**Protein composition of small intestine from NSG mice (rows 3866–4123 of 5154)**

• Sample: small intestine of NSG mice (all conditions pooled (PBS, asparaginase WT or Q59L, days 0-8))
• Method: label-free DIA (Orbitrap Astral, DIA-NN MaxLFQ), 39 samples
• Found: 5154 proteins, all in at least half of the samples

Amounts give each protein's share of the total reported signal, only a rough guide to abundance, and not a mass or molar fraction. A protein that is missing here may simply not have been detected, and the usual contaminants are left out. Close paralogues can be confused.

gene	accession	abundance (ppm)	seen in
Dop1b	Q3UHQ6	32	27/39
Nol7	Q9D7Z3	32	37/39
Nrbp1	Q99J45	32	36/39
Il18	P70380	32	21/39
Dcaf1	Q80TR8	32	36/39
Slc67a1	Q78KK3	32	23/39
Rab17	P35292	32	35/39
Ccny	Q8BGU5	31	28/39
Fdft1	P53798	31	33/39
Sirt1	Q923E4	31	36/39
Slc25a17	O70579	31	31/39
Tcea3	P23881	31	34/39
Txnl4a	P83877	31	36/39
Zbtb8os	Q505B7	31	20/39
Tmem165	P52875	31	37/39
Cggbp1	Q8BHG9	31	21/39
Mmp7	Q10738	31	32/39
Dab2	P98078	31	33/39
Itpkc	Q7TS72	31	38/39
Kif13a	Q9EQW7	31	39/39
Naa16	Q9DBB4	31	28/39
Lactb2	Q99KR3	31	26/39
Acsm3	Q3UNX5	31	27/39
Itgam	P05555	31	31/39
Oard1	Q8R5F3	31	28/39
Ank1	Q02357	31	23/39
2010106E10Rik	A2ANY3	31	33/39
Sod3	O09164	31	27/39
Ilvbl	Q8BU33	31	30/39
Q8C3W1	Q8C3W1	31	28/39
Pdcd11	Q6NS46	31	39/39
Prkg1	P0C605	31	36/39
Pip4k2b	Q80XI4	31	28/39
Uprt	B1AVZ0	31	29/39
Mrps17	Q9CQE3	31	24/39
Plbd2	Q3TCN2	31	28/39
Pgghg	Q8BP56	31	29/39
Nfu1	Q9QZ23	31	27/39
Dnajc17	Q91WT4	31	22/39
Dhx30	Q99PU8	31	33/39
Eif2b1	Q99LC8	30	32/39
Als2	Q920R0	30	34/39
Abcc3	B2RX12	30	37/39
Ttc7a	Q8BGB2	30	34/39
Sun2	Q8BJS4	30	35/39
Slc4a1ap	E9PX68	30	38/39
Gatad2a	Q8CHY6	30	35/39
Papola	Q61183	30	39/39
Wdr7	Q920I9	30	24/39
Cdk17	Q8K0D0	30	36/39
Hells	Q60848	30	32/39
Ctps2	P70303	30	35/39
Ptk7	Q8BKG3	30	30/39
Gnl2	Q99LH1	30	25/39
Rufy3	Q9D394	30	30/39
Hcfc2	Q9D968	30	25/39
Cpsf7	Q8BTV2	30	28/39
Mphosph6	Q9D1Q1	30	38/39
Eloa	Q8CB77	30	37/39
Sash1	P59808	30	34/39
Reps1	O54916	30	30/39
Sh3pxd2b	A2AAY5	30	34/39
Usp25	P57080	30	29/39
Ranbp9	P69566	30	38/39
Il16	O54824	30	35/39
Yars2	Q8BYL4	30	37/39
Hdac6	Q9Z2V5	30	28/39
Ahctf1	Q8CJF7	30	39/39
Gins1	Q9CZ15	30	31/39
Tbc1d24	Q3UUG6	30	29/39
Cebpz	P53569	30	33/39
Pex5	O09012	30	33/39
Pfdn6	Q03958	30	30/39
Trappc1	Q5NCF2	30	24/39
Setd1a	E9PYH6	30	33/39
Caskin2	Q8VHK1	30	33/39
Gpr107	Q8BUV8	30	26/39
Ccdc86	Q9JJ89	29	36/39
Pnisr	A2AJT4	29	38/39
Rfc1	P35601	29	33/39
Dmxl1	Q6PNC0	29	29/39
Fosl2	P47930	29	39/39
Gtf2h2	Q9JIB4	29	27/39
Vps28	Q9D1C8	29	28/39
Fam20b	Q8VCS3	29	29/39
Mrps14	Q9CR88	29	38/39
Lclat1	Q3UN02	29	24/39
Fndc3a	Q8BX90	29	36/39
Cct6b	Q61390	29	24/39
Brd3	Q8K2F0	29	36/39
Pycr1	Q922W5	29	32/39
Mlxipl	Q99MZ3	29	34/39
Wac	Q924H7	29	38/39
Apod	P51910	29	28/39
Epx	P49290	29	39/39
Thumpd3	P97770	29	26/39
Nos1	Q9Z0J4	29	28/39
Inpp5j	P59644	29	30/39
Prkcb	P68404	29	33/39
Brca2	P97929	29	26/39
Erlec1	Q8VEH8	29	34/39
Tapt1	Q4VBD2	29	29/39
Q9CRC3	Q9CRC3	29	38/39
Yipf3	Q3UDR8	29	21/39
Tle5	P63002	29	21/39
Pla2g15	Q8VEB4	29	32/39
Jak1	P52332	29	35/39
Mical2	Q8BML1	29	32/39
Micall2	Q3TN34	29	37/39
Pals2	Q9JLB0	29	25/39
Taf9b	Q6NZA9	29	26/39
Wtap	Q9ER69	29	34/39
Mib1	Q80SY4	29	36/39
Eif4enif1	Q9EST3	29	33/39
Dido1	Q8C9B9	29	33/39
Myzap	Q3UIJ9	29	35/39
Prkci	Q62074	29	38/39
Smarcad1	Q04692	29	31/39
Ptp4a2	O70274	29	24/39
Cdx2	P43241	29	30/39
Scn7a	B1AYL1	29	24/39
Igfals	P70389	29	24/39
Pbrm1	Q8BSQ9	28	26/39
Pcsk1	P63239	28	35/39
Ssu72	Q9CY97	28	32/39
Gm2a	Q60648	28	25/39
Glul	P15105	28	23/39
9930111J21Rik1	Q5SVP0	28	36/39
Efemp1	Q8BPB5	28	31/39
Nme3	Q9WV85	28	21/39
Trappc5	Q9CQA1	28	27/39
Dhx8	A2A4P0	28	32/39
Nfkb2	Q9WTK5	28	39/39
Agt	P11859	28	26/39
Gtf2b	P62915	28	25/39
Bloc1s3	Q5U5M8	28	38/39
Tmtc3	Q8BRH0	28	37/39
Slc9a2	Q3ZAS0	28	25/39
Gcnt3	Q5JCT0	28	27/39
Smug1	Q6P5C5	28	38/39
Abcf3	Q8K268	28	23/39
Arf4	P61750	28	22/39
Ddx41	Q91VN6	28	35/39
Ciz1	Q8VEH2	28	28/39
Gnpda2	Q9CRC9	28	31/39
Wdr75	Q3U821	28	34/39
Crybg1	A0A0G2JG52	28	36/39
Syf2	Q9D198	28	38/39
Sap130	Q8BIH0	28	22/39
Slc7a6os	Q7TPE5	28	37/39
Med6	Q921D4	28	34/39
Mtnd1	P03888	28	21/39
Slc5a12	Q49B93	28	27/39
Mpzl2	O70255	28	33/39
Fam234b	Q8BYI8	28	37/39
Vps37b	Q8R0J7	28	38/39
Myo9b	Q9QY06	28	27/39
Fam210b	Q9D8B6	28	35/39
Bcl2l13	P59017	28	33/39
Ngef	Q8CHT1	28	36/39
Galnt12	Q8BGT9	28	20/39
Mgat4c	Q9D306	28	23/39
Ntan1	Q64311	28	30/39
Ncaph	Q8C156	28	34/39
Gtf2f2	Q8R0A0	28	31/39
Cdc123	Q8CII2	28	38/39
Fig4	Q91WF7	28	34/39
B3glct	Q8BHT6	28	35/39
Apaf1	O88879	28	30/39
Atp2c1	Q80XR2	28	34/39
Mrps28	Q9CY16	28	25/39
Glrx5	Q80Y14	28	31/39
Txnip	Q8BG60	28	29/39
Churc1	Q6DG52	28	32/39
Mre11	Q61216	28	31/39
Brd2	Q7JJ13	28	30/39
Anapc2	Q8BZQ7	27	23/39
Timm23	Q9WTQ8	27	30/39
Nop14	Q8R3N1	27	39/39
Rab11fip5	Q8R361	27	34/39
Scaf4	Q7TSH6	27	39/39
Kri1	Q8VDQ9	27	34/39
Anapc5	Q8BTZ4	27	32/39
Arhgap12	Q8C0D4	27	26/39
Hectd1	Q69ZR2	27	31/39
Commd7	Q8BG94	27	35/39
Scaf8	Q6DID3	27	38/39
Tdp2	Q9JJX7	27	32/39
Axl	Q00993	27	37/39
Chd8	Q09XV5	27	31/39
Sh3glb2	Q8R3V5	27	28/39
Tbl2	Q9R099	27	29/39
Klf13	Q9JJZ6	27	39/39
Pik3r4	Q8VD65	27	34/39
Suds3	Q8BR65	27	28/39
Mtrr	Q8C1A3	27	32/39
Camsap3	Q80VC9	27	22/39
Exoc6b	A6H5Z3	27	32/39
Nudt8	Q9CR24	27	22/39
Tbc1d9b	Q5SVR0	27	35/39
Pbk	Q9JJ78	27	31/39
Stx12	Q9ER00	27	29/39
Edem3	Q2HXL6	27	32/39
Spast	Q9QYY8	27	29/39
Arf2	Q8BSL7	27	37/39
Cela3b	Q9CQ52	27	24/39
Fam210a	Q8BGY7	27	37/39
Irf9	Q61179	27	25/39
Selenos	Q9BCZ4	27	37/39
Bsdc1	Q80Y55	27	28/39
Polr2g	P62488	27	38/39
Nts	Q9D3P9	27	25/39
Rsad2	Q8CBB9	27	32/39
Noc3l	Q8VI84	27	28/39
Bpnt2	Q80V26	27	34/39
Isy1	Q69ZQ2	27	26/39
Eif1ad	Q3THJ3	27	37/39
Lrrc57	Q9D1G5	27	39/39
Rnaseh2c	Q9CQ18	27	31/39
Zswim8	Q3UHH1	27	27/39
Pwp2	Q8BU03	26	30/39
Mien1	Q9CQ86	26	30/39
Mgat4a	Q812G0	26	37/39
Farp2	Q91VS8	26	36/39
Fam120c	Q8C3F2	26	31/39
Trmt10c	Q3UFY8	26	29/39
Dvl3	Q61062	26	26/39
Cog5	Q8C0L8	26	23/39
Ints11	Q9CWS4	26	32/39
Dhdh	Q9DBB8	26	26/39
Pcif1	P59114	26	33/39
Gal3st2	Q6XQH0	26	38/39
Tbc1d5	Q80XQ2	26	36/39
Cab39l	Q9DB16	26	21/39
Dhcr24	Q8VCH6	26	23/39
Slc28a1	E9PXX9	26	26/39
Inpp5d	Q9ES52	26	27/39
Utp20	Q5XG71	26	35/39
Trmt61a	Q80XC2	26	27/39
Mad1l1	Q9WTX8	26	32/39
Slc4a2	P13808	26	32/39
Rfc4	Q99J62	26	32/39
Q80X32	Q80X32	26	28/39
Ephb3	P54754	26	26/39
Focad	A2AKG8	26	36/39
Nbea	Q9EPN1	26	20/39
Tmem106a	Q8VC04	26	23/39
Plekha1	Q8BUL6	26	34/39
Hscb	Q8K3A0	26	21/39
Foxk1	P42128	26	29/39
Phf6	Q9D4J7	26	31/39
Fhip2a	Q8CDM8	26	24/39
Dhx37	Q6NZL1	26	29/39
Plod1	Q9R0E2	26	23/39
Cartpt	P56388	26	20/39
Zmat2	Q9CPW7	26	38/39
Wfs1	P56695	26	36/39
Csad	Q9DBE0	26	20/39